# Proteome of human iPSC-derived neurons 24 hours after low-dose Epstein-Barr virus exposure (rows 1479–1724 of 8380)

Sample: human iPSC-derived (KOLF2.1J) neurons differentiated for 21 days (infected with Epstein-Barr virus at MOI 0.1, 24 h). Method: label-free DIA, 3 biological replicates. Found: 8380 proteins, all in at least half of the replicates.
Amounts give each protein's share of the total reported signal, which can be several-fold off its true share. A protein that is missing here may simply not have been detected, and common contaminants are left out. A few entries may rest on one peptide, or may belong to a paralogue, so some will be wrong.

NUCKS1 (Nuclear ubiquitous casein and cyclin-dependent kinase substrate 1) [Q9H1E3]: 72 ppm; ADAR (Double-stranded RNA-specific adenosine deaminase) [P55265]: 72 ppm; SEC61A2/SEC61A1 (Protein transport protein Sec61 subunit alpha isoform 2) [Q9H9S3]: 72 ppm; PRKCA (Protein kinase C alpha type) [P17252]: 72 ppm; FGF13 (Fibroblast growth factor 13) [Q92913]: 71 ppm; FARP1 (FERM, ARHGEF and pleckstrin domain-containing protein 1) [Q9Y4F1]: 71 ppm; GSTA4 (Glutathione S-transferase A4) [O15217]: 71 ppm; REEP2 (Receptor expression-enhancing protein 2) [Q9BRK0]: 71 ppm; TPP2 (Tripeptidyl-peptidase 2) [P29144]: 71 ppm; ACTN1 (Alpha-actinin-1) [P12814]: 71 ppm; LTA4H (Leukotriene A-4 hydrolase) [P09960]: 71 ppm; UBE2D4/UBE2D1 (Ubiquitin-conjugating enzyme E2 D4) [Q9Y2X8]: 71 ppm; DNAJA3 (DnaJ homolog subfamily A member 3, mitochondrial) [Q96EY1]: 71 ppm; M (Matrix protein 1) [P03485] from Influenza A virus: 71 ppm; ONECUT2/ONECUT3/ONECUT1 (One cut domain family member 2) [O95948]: 71 ppm; RIC8B/RIC8A (Chaperone Ric-8B) [Q9NVN3]: 71 ppm; AP1S1/AP1S3/AP1S2 (AP-1 complex subunit sigma-1A) [P61966]: 71 ppm.
CYC1 (Cytochrome c1, heme protein, mitochondrial) [P08574]: 71 ppm; RNMT (mRNA cap guanine-N(7) methyltransferase) [O43148]: 71 ppm; ARMCX3 (Armadillo repeat-containing X-linked protein 3) [Q9UH62]: 70 ppm; MMUT (Methylmalonyl-CoA mutase, mitochondrial) [P22033]: 70 ppm; TPM4 (Tropomyosin alpha-4 chain) [P67936]: 70 ppm; ABHD16A (Phosphatidylserine lipase ABHD16A) [O95870]: 70 ppm; NDUFS5 (NADH dehydrogenase [ubiquinone] iron-sulfur protein 5) [O43920]: 70 ppm; RAB3GAP2 (Rab3 GTPase-activating protein non-catalytic subunit) [Q9H2M9]: 70 ppm; CUTA (Protein CutA) [O60888]: 70 ppm; CDC42BPB (Serine/threonine-protein kinase MRCK beta) [Q9Y5S2]: 70 ppm; MAGED2 (Melanoma-associated antigen D2) [Q9UNF1]: 70 ppm; FLOT2 (Flotillin-2) [Q14254]: 70 ppm; FKBP2 (Peptidyl-prolyl cis-trans isomerase FKBP2) [P26885]: 70 ppm; TUBB8 (Tubulin beta-8 chain) [Q3ZCM7]: 70 ppm; SH3PXD2B (SH3 and PX domain-containing protein 2B) [A1X283]: 70 ppm; GAMT (Guanidinoacetate N-methyltransferase) [Q14353]: 70 ppm; VPS45 (Vacuolar protein sorting-associated protein 45) [Q9NRW7]: 70 ppm.
SLC18A3 (Vesicular acetylcholine transporter) [Q16572]: 70 ppm; RCC2 (Protein RCC2) [Q9P258]: 70 ppm; NCLN (BOS complex subunit NCLN) [Q969V3]: 69 ppm; TRIM23 (E3 ubiquitin-protein ligase TRIM23) [P36406]: 69 ppm, found in 2 of 3; DIP2B (Disco-interacting protein 2 homolog B) [Q9P265]: 69 ppm; ABHD12 (Lysophosphatidylserine lipase ABHD12) [Q8N2K0]: 69 ppm; GFUS (GDP-L-fucose synthase) [Q13630]: 69 ppm; ACTR10 (Actin-related protein 10) [Q9NZ32]: 69 ppm; ESYT1 (Extended synaptotagmin-1) [Q9BSJ8]: 69 ppm; LAP3 (Cytosol aminopeptidase) [P28838]: 69 ppm; HINT3 (Adenosine 5'-monophosphoramidase HINT3) [Q9NQE9]: 69 ppm; PCYT2 (Ethanolamine-phosphate cytidylyltransferase) [Q99447]: 69 ppm; DHX30 (ATP-dependent RNA helicase DHX30) [Q7L2E3]: 69 ppm; ENAH (Protein enabled homolog) [Q8N8S7]: 69 ppm; MARCKSL1 (MARCKS-related protein) [P49006]: 69 ppm; RRAS2 (Ras-related protein R-Ras2) [P62070]: 69 ppm; FAM169A (Soluble lamin-associated protein of 75 kDa) [Q9Y6X4]: 69 ppm.
ECI1 (Enoyl-CoA delta isomerase 1, mitochondrial) [P42126]: 69 ppm; RBFOX2 (RNA binding protein fox-1 homolog 2) [O43251]: 69 ppm; ATP1B2 (Sodium/potassium-transporting ATPase subunit beta-2) [P14415]: 68 ppm; SF3A1 (Splicing factor 3A subunit 1) [Q15459]: 68 ppm; SRRT (Serrate RNA effector molecule homolog) [Q9BXP5]: 68 ppm; NCOA5 (Nuclear receptor coactivator 5) [Q9HCD5]: 68 ppm; CADM4 (Cell adhesion molecule 4) [Q8NFZ8]: 68 ppm; DKC1 (H/ACA ribonucleoprotein complex subunit DKC1) [O60832]: 68 ppm; PLAA (Phospholipase A-2-activating protein) [Q9Y263]: 68 ppm; PITPNA (Phosphatidylinositol transfer protein alpha isoform) [Q00169]: 68 ppm; NUDCD3 (NudC domain-containing protein 3) [Q8IVD9]: 68 ppm; PMVK (Phosphomevalonate kinase) [Q15126]: 68 ppm; ALDH9A1 (4-trimethylaminobutyraldehyde dehydrogenase) [P49189]: 68 ppm; ABR (Active breakpoint cluster region-related protein) [Q12979]: 68 ppm; XPOT (Exportin-T) [O43592]: 68 ppm; CRKL (Crk-like protein) [P46109]: 67 ppm; RANBP6 (Ran-binding protein 6) [O60518]: 67 ppm.
RDX (Radixin) [P35241]: 67 ppm; CISD2 (CDGSH iron-sulfur domain-containing protein 2) [Q8N5K1]: 67 ppm; HMGB2 (High mobility group protein B2) [P26583]: 67 ppm; LSM14B (Protein LSM14 homolog B) [Q9BX40]: 67 ppm; BANF1 (Barrier-to-autointegration factor) [O75531]: 67 ppm; FGD4 (FYVE, RhoGEF and PH domain-containing protein 4) [Q96M96]: 67 ppm; LAMP2 (Lysosome-associated membrane glycoprotein 2) [P13473]: 67 ppm; RAPH1 (Ras-associated and pleckstrin homology domains-containing protein 1) [Q70E73]: 67 ppm; SPCS3 (Signal peptidase complex subunit 3) [P61009]: 67 ppm; TSFM (Elongation factor Ts, mitochondrial) [P43897]: 67 ppm; KYAT3 (Kynurenine--oxoglutarate transaminase 3) [Q6YP21]: 67 ppm; SRGAP2/SRGAP2C (SLIT-ROBO Rho GTPase-activating protein 2) [O75044]: 67 ppm; TSN (Translin) [Q15631]: 67 ppm; DYNLT1 (Dynein light chain Tctex-type 1) [P63172]: 67 ppm; RNF7 (RING-box protein 2) [Q9UBF6]: 67 ppm; NAV1 (Neuron navigator 1) [Q8NEY1]: 66 ppm; NDUFAF3 (NADH dehydrogenase [ubiquinone] 1 alpha subcomplex assembly factor 3) [Q9BU61]: 66 ppm.
PPP2R5C (Serine/threonine-protein phosphatase 2A 56 kDa regulatory subunit gamma isoform) [Q13362]: 66 ppm; UBASH3B (Ubiquitin-associated and SH3 domain-containing protein B) [Q8TF42]: 66 ppm; PGAM5 (Serine/threonine-protein phosphatase PGAM5, mitochondrial) [Q96HS1]: 66 ppm; DIRAS2 (GTP-binding protein Di-Ras2) [Q96HU8]: 66 ppm; CTNNBL1 (Beta-catenin-like protein 1) [Q8WYA6]: 66 ppm; RBBP9 (Serine hydrolase RBBP9) [O75884]: 66 ppm; SNRPA (U1 small nuclear ribonucleoprotein A) [P09012]: 66 ppm; BCR (Breakpoint cluster region protein) [P11274]: 66 ppm; AHNAK2 (Protein AHNAK2) [Q8IVF2]: 66 ppm; GCN1 (Stalled ribosome sensor GCN1) [Q92616]: 66 ppm; TMEM163 (Transmembrane protein 163) [Q8TC26]: 66 ppm; TFRC (Transferrin receptor protein 1) [P02786]: 66 ppm; ATCAY (Caytaxin) [Q86WG3]: 66 ppm; ZCCHC3 (Zinc finger CCHC domain-containing protein 3) [Q9NUD5]: 65 ppm; GMFB (Glia maturation factor beta) [P60983]: 65 ppm; PLCB1 (1-phosphatidylinositol 4,5-bisphosphate phosphodiesterase beta-1) [Q9NQ66]: 65 ppm; NPLOC4 (Nuclear protein localization protein 4 homolog) [Q8TAT6]: 65 ppm.
RAE1 (mRNA export factor RAE1) [P78406]: 65 ppm; NAE1 (NEDD8-activating enzyme E1 regulatory subunit) [Q13564]: 65 ppm; ARG2 (Arginase-2, mitochondrial) [P78540]: 65 ppm; ANGPTL1/ANGPTL2 (Angiopoietin-related protein 1) [O95841]: 65 ppm; SF1 (Splicing factor 1) [Q15637]: 65 ppm; EIF3I (Eukaryotic translation initiation factor 3 subunit I) [Q13347]: 65 ppm; ZMPSTE24 (CAAX prenyl protease 1 homolog) [O75844]: 65 ppm; TMEM132A (Transmembrane protein 132A) [Q24JP5]: 65 ppm; MLEC (Malectin) [Q14165]: 65 ppm; CAPRIN1 (Caprin-1) [Q14444]: 65 ppm; UQCRQ (Cytochrome b-c1 complex subunit 8) [O14949]: 65 ppm; SHOC2 (Leucine-rich repeat protein SHOC-2) [Q9UQ13]: 65 ppm; PCCB (Propionyl-CoA carboxylase beta chain, mitochondrial) [P05166]: 64 ppm; NOMO3/NOMO2/NOMO1 (BOS complex subunit NOMO3) [P69849]: 64 ppm; TSG101 (Tumor susceptibility gene 101 protein) [Q99816]: 64 ppm; APP (Amyloid-beta precursor protein) [P05067]: 64 ppm; SEC24A (Protein transport protein Sec24A) [O95486]: 64 ppm.
UBA3 (NEDD8-activating enzyme E1 catalytic subunit) [Q8TBC4]: 64 ppm; ANP32E (Acidic leucine-rich nuclear phosphoprotein 32 family member E) [Q9BTT0]: 64 ppm; THOC3 (THO complex subunit 3) [Q96J01]: 64 ppm; ABI2/ABI1 (Abl interactor 2) [Q9NYB9]: 64 ppm; MSH2 (DNA mismatch repair protein Msh2) [P43246]: 64 ppm; LRRC4B (Leucine-rich repeat-containing protein 4B) [Q9NT99]: 64 ppm; TTLL12 (Tubulin--tyrosine ligase-like protein 12) [Q14166]: 64 ppm; PPID (Peptidyl-prolyl cis-trans isomerase D) [Q08752]: 64 ppm; SOD2 (Superoxide dismutase [Mn], mitochondrial) [P04179]: 64 ppm; SLC1A4 (Neutral amino acid transporter A) [P43007]: 64 ppm; RABL6 (Rab-like protein 6) [Q3YEC7]: 64 ppm; TMEM14C (Transmembrane protein 14C) [Q9P0S9]: 64 ppm; IGSF3 (Immunoglobulin superfamily member 3) [O75054]: 63 ppm; RTRAF (RNA transcription, translation and transport factor protein) [Q9Y224]: 63 ppm; MINDY3 (Ubiquitin carboxyl-terminal hydrolase MINDY-3) [Q9H8M7]: 63 ppm; AIDA (Axin interactor, dorsalization-associated protein) [Q96BJ3]: 63 ppm; HECTD4 (Probable E3 ubiquitin-protein ligase HECTD4) [Q9Y4D8]: 63 ppm.
MPST (3-mercaptopyruvate sulfurtransferase) [P25325]: 63 ppm; ACTL6B (Actin-like protein 6B) [O94805]: 63 ppm; MRPL58 (Large ribosomal subunit protein mL62) [Q14197]: 63 ppm; CACNB1/CACNB4 (Voltage-dependent L-type calcium channel subunit beta-1) [Q02641]: 63 ppm; SCD (Stearoyl-CoA desaturase) [O00767]: 63 ppm; MYL6 (Myosin light polypeptide 6) [P60660]: 63 ppm; RAB39B (Ras-related protein Rab-39B) [Q96DA2]: 63 ppm; AASS (Alpha-aminoadipic semialdehyde synthase, mitochondrial) [Q9UDR5]: 63 ppm; PTBP1 (Polypyrimidine tract-binding protein 1) [P26599]: 63 ppm; LUC7L (Putative RNA-binding protein Luc7-like 1) [Q9NQ29]: 63 ppm; TUSC3 (Dolichyl-diphosphooligosaccharide--protein glycosyltransferase subunit TUSC3) [Q13454]: 63 ppm; EDC4 (Enhancer of mRNA-decapping protein 4) [Q6P2E9]: 63 ppm; ROBO1 (Roundabout homolog 1) [Q9Y6N7]: 63 ppm; NUBP1 (Cytosolic Fe-S cluster assembly factor NUBP1) [P53384]: 63 ppm; PPIH (Peptidyl-prolyl cis-trans isomerase H) [O43447]: 63 ppm; FKBP1A (Peptidyl-prolyl cis-trans isomerase FKBP1A) [P62942]: 63 ppm; PLEC (Plectin) [Q15149]: 62 ppm.
EIF3M (Eukaryotic translation initiation factor 3 subunit M) [Q7L2H7]: 62 ppm; EMC1 (ER membrane protein complex subunit 1) [Q8N766]: 62 ppm; SEPHS1 (Selenide, water dikinase 1) [P49903]: 62 ppm; NBEA (Neurobeachin) [Q8NFP9]: 62 ppm; CACNA2D1 (Voltage-dependent calcium channel subunit alpha-2/delta-1) [P54289]: 62 ppm; HDLBP (Vigilin) [Q00341]: 62 ppm; USP10 (Ubiquitin carboxyl-terminal hydrolase 10) [Q14694]: 62 ppm; DDX18 (ATP-dependent RNA helicase DDX18) [Q9NVP1]: 62 ppm; EEF1E1 (Eukaryotic translation elongation factor 1 epsilon-1) [O43324]: 62 ppm; PLPBP (Pyridoxal phosphate homeostasis protein) [O94903]: 62 ppm; KTN1 (Kinectin) [Q86UP2]: 62 ppm; ABRACL (Costars family protein ABRACL) [Q9P1F3]: 62 ppm; CIAO1 (Probable cytosolic iron-sulfur protein assembly protein CIAO1) [O76071]: 62 ppm; TPP1 (Tripeptidyl-peptidase 1) [O14773]: 62 ppm; AIMP1 (Aminoacyl tRNA synthase complex-interacting multifunctional protein 1) [Q12904]: 62 ppm; VPS25 (Vacuolar protein-sorting-associated protein 25) [Q9BRG1]: 62 ppm; FLOT1 (Flotillin-1) [O75955]: 62 ppm.
NTM (Neurotrimin) [Q9P121]: 62 ppm; IVD (Isovaleryl-CoA dehydrogenase, mitochondrial) [P26440]: 62 ppm; EIF2B1 (Translation initiation factor eIF2B subunit alpha) [Q14232]: 62 ppm; PPP1CC (Serine/threonine-protein phosphatase PP1-gamma catalytic subunit) [P36873]: 62 ppm; USP24 (Ubiquitin carboxyl-terminal hydrolase 24) [Q9UPU5]: 62 ppm; NECTIN1 (Nectin-1) [Q15223]: 61 ppm; PPIL3 (Peptidyl-prolyl cis-trans isomerase-like 3) [Q9H2H8]: 61 ppm; CNIH4 (Protein cornichon homolog 4) [Q9P003]: 61 ppm; MFN2 (Mitofusin-2) [O95140]: 61 ppm; UL45 (Envelope protein UL45) [P10229] from Human herpesvirus 1: 61 ppm, found in 2 of 3; CPSF7 (Cleavage and polyadenylation specificity factor subunit 7) [Q8N684]: 61 ppm; FXR2 (RNA-binding protein FXR2) [P51116]: 61 ppm; MAN2C1 (Alpha-mannosidase 2C1) [Q9NTJ4]: 61 ppm; EIF2B5 (Translation initiation factor eIF2B subunit epsilon) [Q13144]: 61 ppm; COPS7B (COP9 signalosome complex subunit 7b) [Q9H9Q2]: 61 ppm; MAP7D1 (MAP7 domain-containing protein 1) [Q3KQU3]: 61 ppm; PTGES2 (Prostaglandin E synthase 2) [Q9H7Z7]: 61 ppm.
DAAM1 (Disheveled-associated activator of morphogenesis 1) [Q9Y4D1]: 61 ppm; PTDSS1 (Phosphatidylserine synthase 1) [P48651]: 61 ppm; TLN2 (Talin-2) [Q9Y4G6]: 61 ppm; RAB12 (Ras-related protein Rab-12) [Q6IQ22]: 61 ppm; RHOC (Rho-related GTP-binding protein RhoC) [P08134]: 61 ppm; DNAJB1 (DnaJ homolog subfamily B member 1) [P25685]: 61 ppm; AGAP3 (Arf-GAP with GTPase, ANK repeat and PH domain-containing protein 3) [Q96P47]: 61 ppm; CHD2 (Chromodomain-helicase-DNA-binding protein 2) [O14647]: 61 ppm; SCFD1 (Sec1 family domain-containing protein 1) [Q8WVM8]: 61 ppm; ROGDI (Protein rogdi homolog) [Q9GZN7]: 61 ppm; TMED7 (Transmembrane emp24 domain-containing protein 7) [Q9Y3B3]: 61 ppm; NASP (Nuclear autoantigenic sperm protein) [P49321]: 61 ppm; CADM2 (Cell adhesion molecule 2) [Q8N3J6]: 61 ppm; PPP1R18 (Phostensin) [Q6NYC8]: 60 ppm; HPCAL1 (Hippocalcin-like protein 1) [P37235]: 60 ppm; CLPTM1 (Putative lipid scramblase CLPTM1) [O96005]: 60 ppm; CDH2 (Cadherin-2) [P19022]: 60 ppm.
LSM3 (U6 snRNA-associated Sm-like protein LSm3) [P62310]: 60 ppm; EDF1 (Endothelial differentiation-related factor 1) [O60869]: 60 ppm; PTPN11 (Tyrosine-protein phosphatase non-receptor type 11) [Q06124]: 60 ppm; GLG1 (Golgi apparatus protein 1) [Q92896]: 60 ppm; CHMP2A (Charged multivesicular body protein 2a) [O43633]: 60 ppm; NDUFB4 (NADH dehydrogenase [ubiquinone] 1 beta subcomplex subunit 4) [O95168]: 60 ppm; RER1 (Protein RER1) [O15258]: 60 ppm; AP3S1 (AP-3 complex subunit sigma-1) [Q92572]: 60 ppm; MTHFD1L (Monofunctional C1-tetrahydrofolate synthase, mitochondrial) [Q6UB35]: 60 ppm; NRP1 (Neuropilin-1) [O14786]: 60 ppm; SYNE1 (Nesprin-1) [Q8NF91]: 60 ppm; VPS18 (Vacuolar protein sorting-associated protein 18 homolog) [Q9P253]: 60 ppm; LSM6 (U6 snRNA-associated Sm-like protein LSm6) [P62312]: 60 ppm; ALDH1B1 (Aldehyde dehydrogenase X, mitochondrial) [P30837]: 60 ppm; TP53I11 (Tumor protein p53-inducible protein 11) [O14683]: 60 ppm; EXOC2 (Exocyst complex component 2) [Q96KP1]: 60 ppm; SRRM2 (Serine/arginine repetitive matrix protein 2) [Q9UQ35]: 60 ppm.
ACP2 (Lysosomal acid phosphatase) [P11117]: 60 ppm; OSBP (Oxysterol-binding protein 1) [P22059]: 59 ppm; AKAP12 (A-kinase anchor protein 12) [Q02952]: 59 ppm; SGTA (Small glutamine-rich tetratricopeptide repeat-containing protein alpha) [O43765]: 59 ppm; EIF5B (Eukaryotic translation initiation factor 5B) [O60841]: 59 ppm; VCPIP1 (Deubiquitinating protein VCPIP1) [Q96JH7]: 59 ppm; SCAF8 (SR-related and CTD-associated factor 8) [Q9UPN6]: 59 ppm; AGPS (Alkyldihydroxyacetonephosphate synthase, peroxisomal) [O00116]: 59 ppm; TBCD (Tubulin-specific chaperone D) [Q9BTW9]: 59 ppm; MAIP1 (m-AAA protease-interacting protein 1, mitochondrial) [Q8WWC4]: 59 ppm; FAM171A2 (Protein FAM171A2) [A8MVW0]: 59 ppm; XPO7 (Exportin-7) [Q9UIA9]: 59 ppm; CASTOR2 (Cytosolic arginine sensor for mTORC1 subunit 2) [A6NHX0]: 59 ppm; PRPF6 (Pre-mRNA-processing factor 6) [O94906]: 59 ppm; CORO2A (Coronin-2A) [Q92828]: 59 ppm; G3BP1 (Ras GTPase-activating protein-binding protein 1) [Q13283]: 59 ppm; ADAM11 (Disintegrin and metalloproteinase domain-containing protein 11) [O75078]: 59 ppm.
PDE12 (2',5'-phosphodiesterase 12) [Q6L8Q7]: 59 ppm; TM7SF2 (Delta(14)-sterol reductase TM7SF2) [O76062]: 59 ppm; SPECC1L (Cytospin-A) [Q69YQ0]: 59 ppm; ABCE1 (ATP-binding cassette sub-family E member 1) [P61221]: 59 ppm; TPPP (Tubulin polymerization-promoting protein) [O94811]: 59 ppm; SMN1 (Survival motor neuron protein) [Q16637]: 59 ppm; RABGGTA (Geranylgeranyl transferase type-2 subunit alpha) [Q92696]: 58 ppm; TMX1 (Thioredoxin-related transmembrane protein 1) [Q9H3N1]: 58 ppm.